**Homo sapiens ACBD4 (Acyl-CoA-binding domain-containing protein 4)**

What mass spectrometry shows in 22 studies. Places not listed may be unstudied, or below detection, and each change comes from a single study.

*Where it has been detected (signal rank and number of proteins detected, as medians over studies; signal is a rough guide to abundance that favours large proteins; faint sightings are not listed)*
  hepatocytes  #2000 of 4500 (5 studies, 1500 to 2000)
  hepatocyte spheroids  #1800 of 3700 (1 study)
  liver  #2600 of 4800 (4 studies, 2300 to 3300)
  jejunal enterocytes  #3000 of 6200 (1 study)
  liver spheroids  #4000 of 5900 (1 study)
  A549 cells  #6100 of 9400 (2 studies, 6000 to 6200)

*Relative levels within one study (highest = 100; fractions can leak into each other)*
  biliary tract cancer cell lines 100, prostate cancer cell lines 52, lung cancer cell lines 45, liver cancer cell lines 41, down to bone cancer cell lines 13
  T47D cells 100, HCC1143 cells 52, HCC1419 cells 51, HCC38 cells 38, down to SUM149PT cells 24
  hepatocytes 100, Kupffer cells 4
  ALL-SIL cells 100, BE-13 cells 92, MOLT-16 cells 89, PEER cells 86, down to MOLT-4 cells 28

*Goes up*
  bleomycin (60 ug/mL, 72 h) vs DMSO control — human A549 lung adenocarcinoma cells — 1.9x (n=5)
  hepatocellular carcinoma vs intrahepatic cholangiocarcinoma on normal liver — fresh-frozen tumour tissue from patients with liver or bile duct cancers — 22x (n=6)

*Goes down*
  squamous cell carcinoma vs adenocarcinoma — early-stage non-small cell lung cancer tumours — 1.4x (n=32)
  temozolomide for 21 days vs untreated — human U251 glioblastoma cells under continuous temozolomide treatment — 1.7x (n=5)

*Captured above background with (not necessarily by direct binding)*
  APEX2-ULK1-K46I vs APEX2 alone, both tethered to mitochondria — APEX2 proximity-labelling streptavidin pull-downs from human U2OS Flp-In T-REx cells expressing mitochondria-anchored FRB-FIS1 — 5.8x (n=3)

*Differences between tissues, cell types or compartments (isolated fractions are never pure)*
  hepatic stellate cells vs hepatocytes — Homo sapiens — quantified only in Hepatocytes (n=3)
  liver sinusoidal endothelial cells vs hepatocytes — Homo sapiens — quantified only in Hepatocytes (n=3)

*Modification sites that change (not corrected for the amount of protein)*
  S166 phosphorylation (Q8NC06): SCF (30 min) vs untreated — human skin-derived mast cells cultured from skin — 2.5x higher (n=3)
  S166 phosphorylation (Q8NC06): SCF (30 min) vs untreated — human skin-derived mast cells cultured from foreskin tissue — 2.5x higher (n=3)
  S166 phosphorylation (Q8NC06): MRTX1257 (72 h) vs DMSO — human SW837 colorectal cancer cells — 1.4x higher (n=4)